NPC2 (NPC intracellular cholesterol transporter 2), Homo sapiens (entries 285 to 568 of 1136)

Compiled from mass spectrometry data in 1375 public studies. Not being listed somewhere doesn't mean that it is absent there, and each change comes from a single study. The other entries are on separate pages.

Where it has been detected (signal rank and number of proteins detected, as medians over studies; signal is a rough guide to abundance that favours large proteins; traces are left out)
• melanoma	rank 1300 of 7300 (3 studies, 600 to 2500)
• cholangiocytes	rank 1300 of 7500 (1 study)
• A2780 cells	rank 1200 of 6100 (4 studies, 840 to 2700)
• 293T cells (Homo sapiens with Severe acute respiratory syndrome coronavirus 2)	rank 1300 of 7600 (1 study)
• THP-1 cells	rank 1100 of 5100 (15 studies, middle half 780 to 1700)
• HUVEC-CS cells	rank 1200 of 5900 (1 study)
• OMM2.5 cells	rank 900 of 3400 (1 study)
• LP-1 cells	rank 1400 of 8100 (1 study)
• OCI cells	rank 840 of 2900 (1 study)
• NCI-H2030 cells	rank 1200 of 5600 (2 studies, 1100 to 1200)
• Huh7 cells (Homo sapiens with Severe acute respiratory syndrome coronavirus 2)	rank 1200 of 5900 (2 studies, 980 to 1400)
• fibroblastic foci	rank 820 of 2700 (1 study)
• OKF6/TERT1 cells	rank 1000 of 4100 (1 study)
• 786-O cells	rank 730 of 2200 (1 study)
• T-ALL cells	rank 1400 of 7500 (1 study)
• Flp-In T-REx 293 cells	rank 1500 of 8300 (1 study)
• feces (microbial community with Homo sapiens)	rank 380 of 550 (1 study)
• drain fluid	rank 620 of 1500 (1 study)
• DLD-1 cells	rank 1000 of 4200 (8 studies, middle half 940 to 1400)
• articular cartilage	rank 1000 of 3800 (2 studies, 390 to 1600)
• proximal tubular epithelial cells	rank 1300 of 6400 (1 study)
• LS1034 cells	rank 1400 of 7900 (1 study)
• tumor interstitial fluid	rank 760 of 2200 (1 study)
• H4 cells	rank 1200 of 5100 (1 study)
• U251 cells	rank 1200 of 5400 (3 studies, 530 to 1900)
• brain organoids (Homo sapiens with Oropouche virus)	rank 1200 of 5200 (1 study)
• 22Rv1 cells	rank 1200 of 5200 (5 studies, 730 to 3100)
• endometrial stromal cells	rank 580 of 1300 (1 study)
• BT12 cells	rank 800 of 2400 (1 study)
• Calu-3 cells (Homo sapiens with Severe acute respiratory syndrome coronavirus 2)	rank 1400 of 7400 (4 studies, 660 to 3300)
• teratoma	rank 960 of 3400 (1 study)
• HEL cells	rank 1200 of 5500 (1 study)
• SK-MEL-147 cells	rank 1500 of 8000 (1 study)
• dermal microvascular endothelial cells	rank 1400 of 6700 (2 studies, 870 to 1900)
• SNU-387 cells	rank 1300 of 6300 (2 studies, 450 to 2200)
• 2102Ep cells	rank 940 of 3200 (1 study)
• prostate	rank 840 of 2500 (4 studies, 290 to 1400)
• LNCaP cells	rank 1200 of 4900 (6 studies, 860 to 2700)
• iPSC-derived neurons	rank 1400 of 6800 (6 studies, 410 to 2500)
• kidney tubules	rank 1200 of 5000 (1 study)
• SK-HEP-1 cells	rank 1000 of 3600 (1 study)
• BJ fibroblasts	rank 850 of 2500 (1 study)
• liver metastasis	rank 1400 of 7000 (1 study)
• Hep3B2.1-7 cells	rank 1400 of 6600 (1 study)
• bronchial epithelial cells	rank 1200 of 4600 (2 studies, 930 to 1400)
• HaCaT cells	rank 1200 of 4900 (6 studies, 770 to 2200)
• metastatic tumor	rank 780 of 2100 (1 study)
• intestinal organoids	rank 590 of 1200 (2 studies, 270 to 910)
• embryonic stem cells	rank 1400 of 7100 (6 studies, 640 to 4300)
• NCM460 cells	rank 630 of 1300 (1 study)
• synovial membrane	rank 1400 of 7000 (1 study)
• germinal vesicle oocytes	rank 1300 of 6000 (1 study)
• pluripotent stem cells	rank 1300 of 5600 (1 study)
• KG-1a cells	rank 1300 of 6000 (1 study)
• HMC3 cells	rank 1600 of 8100 (2 studies, 1200 to 1900)
• carotid artery	rank 800 of 2200 (1 study)
• breast cell lines	rank 840 of 2300 (1 study)
• EA.hy926 cells	rank 1500 of 7900 (2 studies, 410 to 2700)
• bronchial epithelial cells (Homo sapiens with Severe acute respiratory syndrome-related coronavirus)	rank 1300 of 5400 (1 study)
• BPH1 cells	rank 690 of 1600 (1 study)
• chronic lymphocytic leukemia cells	rank 1100 of 4000 (2 studies, 970 to 1200)
• monocytes	rank 940 of 2900 (4 studies, 270 to 2000)
• pancreatic islets	rank 1200 of 4700 (3 studies, 870 to 2200)
• carotid atherosclerotic plaque	rank 960 of 3000 (2 studies, 930 to 1000)
• HK-2 cells (Homo sapiens with Severe acute respiratory syndrome coronavirus 2)	rank 1200 of 4300 (1 study)
• ileum	rank 1100 of 3500 (1 study)
• Ishikawa cells	rank 1300 of 5400 (2 studies, 540 to 2100)
• foreskin fibroblasts	rank 980 of 3000 (3 studies, 800 to 1200)
• skin	rank 1000 of 3200 (10 studies, middle half 800 to 1700)
• epidermis of skin equivalent	rank 1100 of 3700 (1 study)
• Burkitt lymphoma tumor	rank 1300 of 4900 (1 study)
• iPSC-derived dopaminergic neurons	rank 1700 of 8800 (1 study)
• PL45 cells	rank 900 of 2500 (1 study)
• mesenchymal stem cells	rank 1200 of 4800 (4 studies, 850 to 2500)
• HaCaT cells (Homo sapiens with Human alphaherpesvirus 1)	rank 1400 of 5800 (1 study)
• HEK293A cells	rank 1200 of 4400 (1 study)
• 3D intestinal model (Homo sapiens with Entamoeba histolytica)	rank 640 of 1200 (1 study)
• liver	rank 1300 of 4800 (17 studies, middle half 1100 to 1700)
• ascending colon	rank 870 of 2300 (1 study)
• urinary bladder	rank 1200 of 4600 (1 study)
• intermediate monocytes	rank 1200 of 4100 (1 study)
• SIG-M5 cells	rank 1400 of 5800 (1 study)
• MDA-MB-231 cells	rank 1200 of 4100 (36 studies, middle half 780 to 1800)
• epidermis	rank 590 of 1000 (1 study)
• SK-N-SH cells	rank 1100 of 3300 (1 study)
• HFFF-TERT fibroblasts	rank 1500 of 6900 (2 studies, 1300 to 1800)
• intestine	rank 880 of 2200 (1 study)
• CHLA-266 cells	rank 990 of 2700 (1 study)
• keratinocytes	rank 1200 of 4200 (5 studies, 380 to 2300)
• adrenal gland	rank 1500 of 6300 (3 studies, 480 to 3200)
• HBEC3-KT cells	rank 1300 of 4600 (1 study)
• adrenal medulla	rank 940 of 2400 (1 study)
• CD34+ bone marrow cells	rank 1200 of 4100 (1 study)
• colon mucosa	rank 1200 of 3700 (4 studies, 870 to 1300)
• Kasumi-1 cells	rank 1300 of 4500 (3 studies, 950 to 1800)
• SGBS preadipocytes	rank 980 of 2600 (1 study)
• HAP1 cells	rank 1600 of 7000 (12 studies, middle half 1100 to 1800)
• MOLM-13 cells	rank 1700 of 7600 (2 studies, 930 to 2400)
• WI-38 cells	rank 970 of 2500 (1 study)
• T47D cells	rank 1100 of 3300 (4 studies, 540 to 1600)
• PEO1 cells	rank 1500 of 6300 (1 study)
• BeWo b30 cells	rank 1200 of 4000 (1 study)
• colon	rank 1300 of 4400 (5 studies, 990 to 2300)
• iPSC-derived neural cells	rank 1800 of 8300 (1 study)
• OVCAR-3 cells	rank 1700 of 7300 (3 studies, 1100 to 1800)
• cerebral organoids	rank 1500 of 6100 (7 studies, 690 to 2600)
• leukocytes	rank 580 of 880 (1 study)
• iPSC-derived midbrain progenitor cells	rank 1600 of 6700 (1 study)
• lymph node perfusate	rank 760 of 1500 (1 study)
• myoblasts	rank 1200 of 3400 (1 study)
• A-498 cells	rank 1500 of 5300 (2 studies, 1300 to 1700)
• brainstem	rank 1300 of 4000 (1 study)
• HFFF-TERT fibroblasts (Homo sapiens with Vaccinia virus)	rank 1700 of 6900 (2 studies, 1600 to 1800)
• 293T cells	rank 1500 of 5400 (2 studies, 1300 to 1700)
• right atrial appendage	rank 1300 of 3900 (1 study)
• placenta	rank 930 of 2100 (2 studies)
• embryoid bodies	rank 1800 of 7200 (1 study)
• EOL-1 cells	rank 1600 of 5900 (1 study)
• MV4-11 cells	rank 1700 of 6700 (5 studies, 1400 to 3800)
• iPSC-derived podocytes	rank 1200 of 3400 (1 study)
• PLB-985 cells	rank 1600 of 5900 (1 study)
• iPSC-derived neuronal cells	rank 1800 of 7600 (1 study)
• SaOS-2 cells	rank 1700 of 7000 (1 study)
• hepatocytes	rank 1400 of 4300 (6 studies, 720 to 2000)
• RH36 cells	rank 1400 of 4300 (1 study)
• 2-cell embryo	rank 1600 of 6100 (1 study)
• H9 embryonic stem cells	rank 1400 of 4600 (1 study)
• RPE1 cells	rank 1200 of 3000 (5 studies, 650 to 2000)
• distal colon	rank 830 of 1600 (1 study)
• peripheral blood mononuclear cells	rank 1600 of 5900 (5 studies, 1100 to 2800)
• renal proximal tubular epithelial cells (Homo sapiens with BK polyomavirus)	rank 1800 of 7500 (1 study)
• CD8+ CAR-T cells	rank 1700 of 6400 (1 study)
• induced neurons	rank 1600 of 5900 (5 studies, 840 to 1900)
• HSMM-C3 cells	rank 1300 of 4100 (1 study)
• oral squamous cell carcinoma tissue	rank 860 of 1700 (1 study)
• OCI-AML2 cells	rank 1500 of 5200 (2 studies, 1300 to 1700)
• meningioma	rank 970 of 2100 (1 study)
• H1299 cells	rank 1600 of 5900 (2 studies, 1100 to 2100)
• Jurkat cells	rank 1600 of 5900 (18 studies, middle half 1300 to 2600)
• epithelial cells	rank 1100 of 2900 (1 study)
• Huh7 xenograft tumor (Homo sapiens with Mus musculus)	rank 1400 of 4400 (1 study)
• proximal colon	rank 840 of 1600 (1 study)
• colorectal tumor	rank 1400 of 4000 (5 studies, 840 to 3500)
• iPSC-derived endothelial cells	rank 1800 of 6700 (1 study)
• myoblasts (Homo sapiens with Zika virus)	rank 1200 of 3300 (1 study)
• dorsolateral prefrontal cortex	rank 1100 of 2800 (1 study)
• tubulointerstitium	rank 770 of 1300 (1 study)
• CFPAC-1 cells	rank 1000 of 2300 (1 study)
• H1792 cells	rank 1200 of 2900 (1 study)
• SUM159PT cells	rank 1700 of 6000 (4 studies, 1300 to 1900)
• THP-1 cells (Homo sapiens with Mycobacterium marinum)	rank 1200 of 3100 (1 study)
• PANC-1 and stellate cell co-culture	rank 1000 of 2200 (1 study)
• C-28/I2 cells	rank 1300 of 3800 (1 study)
• rectal cancer	rank 1400 of 4000 (1 study)
• SW48 cells	rank 1300 of 3400 (1 study)
• H460 cells	rank 1500 of 4800 (2 studies, 1400 to 1600)
• renal proximal tubular epithelial cells	rank 1900 of 7500 (1 study)
• transplanted colon organoids	rank 1800 of 6700 (1 study)
• pleura	rank 1600 of 5500 (1 study)
• adipocytes	rank 1200 of 3000 (1 study)
• MM.1S cells	rank 1700 of 5900 (7 studies, 560 to 3600)
• induced regulatory T cells	rank 1300 of 3500 (1 study)
• subcutaneous adipose tissue	rank 1300 of 3600 (2 studies, 900 to 1700)
• epiretinal membrane	rank 750 of 1200 (1 study)
• Caco-2 cells (Homo sapiens with Severe acute respiratory syndrome coronavirus 2)	rank 1600 of 5100 (4 studies, 1200 to 2000)
• ACHN cells	rank 1300 of 3400 (1 study)
• cerebral cortex	rank 1700 of 6200 (2 studies, 1000 to 2500)
• TEX cells	rank 1800 of 6800 (1 study)
• dental pulp stem cells	rank 1500 of 4400 (1 study)
• AML cells	rank 1700 of 5800 (4 studies, 390 to 3600)
• intrahepatic cholangiocarcinoma cell lines	rank 1100 of 2700 (1 study)
• VCaP cells	rank 1800 of 6300 (2 studies, 1100 to 2400)
• SCC13 cells	rank 1500 of 4400 (1 study)
• jejunal enterocytes	rank 1800 of 6200 (1 study)
• BT-549 cells	rank 1900 of 7000 (3 studies, 1700 to 2400)
• colon goblet cells	rank 1800 of 6800 (1 study)
• CD4+CCR6+ T cells	rank 1600 of 5000 (1 study)
• VM-Cub-1 cells	rank 1100 of 2400 (1 study)
• A549 cells (Homo sapiens with Human adenovirus C serotype 5)	rank 1700 of 5600 (1 study)
• myospheres	rank 1100 of 2500 (1 study)
• cancer cell lines	rank 1900 of 6900 (2 studies, 1600 to 2100)
• SK-BR-3 cells	rank 1500 of 4500 (2 studies, 1200 to 1800)
• left ventricle	rank 1700 of 5600 (4 studies, 1500 to 4200)
• DAOY cells	rank 1700 of 5900 (2 studies, 950 to 2500)
• T2 cells	rank 1600 of 4700 (1 study)
• A549 cells (Homo sapiens with Severe acute respiratory syndrome coronavirus 2)	rank 1400 of 4100 (4 studies, 1000 to 2100)
• tumor pericytes	rank 1700 of 5600 (1 study)
• HCT116 cells	rank 1700 of 5300 (29 studies, middle half 1200 to 2300)
• TT cells	rank 2000 of 8100 (1 study)
• A549 cells	rank 1800 of 6200 (27 studies, middle half 1200 to 2600)
• H226 cells	rank 1300 of 3100 (1 study)
• trophoblast stem cells	rank 1600 of 5200 (2 studies, 910 to 2400)
• MRC-5 cells	rank 1400 of 3500 (1 study)
• skull	rank 1500 of 4200 (2 studies, 1300 to 1600)
• meninges	rank 1100 of 2400 (1 study)
• QBI-293 cells	rank 1900 of 7000 (1 study)
• bone marrow mesenchymal stromal cells	rank 1600 of 4800 (2 studies, 1200 to 2100)
• colorectal cancer organoids	rank 1600 of 4600 (4 studies, 620 to 2600)
• OPM-2 cells	rank 2100 of 8100 (1 study)
• cervical squamous cell carcinoma cells	rank 1900 of 6300 (1 study)
• brainstem organoids	rank 1300 of 3000 (1 study)
• OCI-AML5 cells	rank 1800 of 5900 (1 study)
• breast	rank 1800 of 5900 (3 studies, 1800 to 2300)
• heart left ventricle	rank 1700 of 5600 (2 studies, 1700 to 1800)
• gingival crevicular fluid (Homo sapiens with microbial community)	rank 1200 of 2500 (1 study)
• heart	rank 1500 of 4300 (2 studies, 1000 to 2100)
• visceral adipose tissue	rank 930 of 1600 (1 study)
• OE33 cells	rank 1700 of 5500 (1 study)
• triple-negative breast cancer cells	rank 1100 of 2300 (1 study)
• MIA PaCa-2 cells	rank 1700 of 5200 (9 studies, middle half 1300 to 2100)
• Flp-In 293 cells	rank 2100 of 7700 (1 study)
• tonsil	rank 1400 of 3600 (2 studies, 670 to 2200)
• ovary	rank 1400 of 3600 (2 studies, 1300 to 1600)
• SH-SY5Y cells	rank 2000 of 7300 (14 studies, middle half 1400 to 3700)
• T cells	rank 1400 of 3700 (4 studies, 750 to 2300)
• MDA-MB-436 cells	rank 960 of 1600 (1 study)
• A549 cells (Homo sapiens with Influenza A virus)	rank 2200 of 8600 (3 studies, 1200 to 2700)
• cancer-associated fibroblasts	rank 1900 of 6700 (2 studies, 1900 to 2000)
• pancreatic cancer cells	rank 1900 of 6300 (3 studies, 870 to 2900)
• interventricular septum	rank 1800 of 5400 (1 study)
• HLE-B3 cells	rank 1600 of 4600 (1 study)
• U-87 MG cells	rank 2100 of 7400 (3 studies, 690 to 2100)
• frontal cortex	rank 1600 of 4200 (2 studies, 1000 to 2100)
• SK-N-SH cells (Homo sapiens with West Nile virus)	rank 1400 of 3200 (1 study)
• exocrine pancreas	rank 1800 of 5800 (2 studies, 1600 to 2100)
• KM12SM cells	rank 2000 of 6700 (1 study)
• medulloblastoma	rank 2100 of 7200 (1 study)
• JHOC-5 cells	rank 2000 of 6900 (2 studies, 1700 to 2400)
• AsPC-1 cells	rank 1500 of 4000 (3 studies, 980 to 2400)
• hepatocyte spheroids	rank 1400 of 3400 (2 studies, 940 to 1900)
• liver spheroids	rank 1500 of 3600 (2 studies, 850 to 2100)
• Hs 766T cells	rank 1200 of 2400 (2 studies, 1000 to 1400)
• pelvis bone marrow	rank 1800 of 5500 (1 study)
• LOUCY cells	rank 1500 of 3600 (1 study)
• H1944 cells	rank 1300 of 2700 (1 study)
• HEK293 cells	rank 1900 of 6000 (46 studies, middle half 1200 to 2600)
• HEK293T cells	rank 1800 of 5600 (36 studies, middle half 1300 to 2400)
• SCC61 cells	rank 1400 of 3300 (1 study)
• BxPC-3 cells	rank 1200 of 2400 (1 study)
• HMEC-1 cells	rank 1400 of 3300 (1 study)
• anterior lens capsule	rank 1800 of 5500 (1 study)
• appendix	rank 1100 of 2000 (1 study)
• OE19 cells	rank 1400 of 3200 (1 study)
• OVSAHO cells	rank 1800 of 5000 (1 study)
• A375 cells	rank 1900 of 5800 (13 studies, middle half 1700 to 2500)
• HSB-2 cells	rank 1500 of 3300 (1 study)
• MEL202 R625G-DEG cells	rank 2200 of 7900 (1 study)
• paraganglioma	rank 1500 of 3500 (1 study)
• A549-ACE2 cells (Homo sapiens with Severe acute respiratory syndrome coronavirus 2)	rank 1900 of 5700 (3 studies, 1800 to 3000)
• endothelial cells	rank 1700 of 4300 (1 study)
• SEM cells	rank 2300 of 8100 (1 study)
• bone marrow stromal cells	rank 1300 of 2800 (2 studies, 580 to 2100)
• SK-N-SH cells (Homo sapiens with Japanese encephalitis virus)	rank 1400 of 3200 (1 study)
• glomeruli	rank 1600 of 4000 (2 studies, 1200 to 2000)
• A549-ACE2 cells (Homo sapiens with Severe acute respiratory syndrome-related coronavirus)	rank 1900 of 5700 (1 study)
• MEG-01 cells	rank 2200 of 7300 (2 studies, 820 to 3500)
• OCI-AML3 cells	rank 1700 of 4300 (3 studies, 1400 to 1900)
• skin fibroblasts	rank 1700 of 4400 (7 studies, 890 to 4200)
• CD4+ CAR-T cells	rank 1800 of 5100 (1 study)
• HPAF-II cells	rank 1300 of 2700 (3 studies, 940 to 2200)
• AC16 cells (Homo sapiens with Severe acute respiratory syndrome coronavirus 2)	rank 1700 of 4400 (1 study)
• HFF-1 cells	rank 1800 of 4700 (4 studies, 580 to 4400)
• RT-112 cells	rank 1300 of 2600 (2 studies, 1200 to 1400)
• Caki-1 cells	rank 1500 of 3400 (1 study)
• lung alveoli	rank 1100 of 1700 (1 study)
• NB4 cells	rank 1800 of 4900 (2 studies, 1200 to 2500)
• thoracic aorta	rank 2200 of 6800 (1 study)
• pancreatic ductal adenocarcinoma cells	rank 1000 of 1400 (1 study)
• primary hepatocytes	rank 1900 of 5400 (2 studies, 1400 to 2500)
• Ramos cells	rank 2000 of 5500 (4 studies, 1600 to 2500)
• pancreatic neuroendocrine neoplasm	rank 2200 of 7000 (1 study)
• A549-ACE2 cells	rank 2000 of 5700 (3 studies, 1500 to 3000)
• mesangial cells	rank 2200 of 6800 (1 study)
• Hs 578T cells	rank 2000 of 5800 (1 study)
• ovarian carcinoma	rank 1800 of 4400 (1 study)
• PC-3 cells	rank 2200 of 6600 (8 studies, middle half 2000 to 2800)
• ME-1 cells	rank 2000 of 5800 (1 study)
• RD cells	rank 2400 of 7700 (2 studies, 1600 to 3100)
• choroid plexus organoids	rank 2100 of 6300 (1 study)
• activated CD4+ T cells	rank 1600 of 3400 (1 study)
• esophagus	rank 2100 of 5900 (2 studies, 1500 to 2700)
• KM12C cells	rank 2200 of 6800 (1 study)
• adipose-derived stem cells	rank 1500 of 3100 (1 study)
• glioblastoma stem cells	rank 1600 of 3400 (1 study)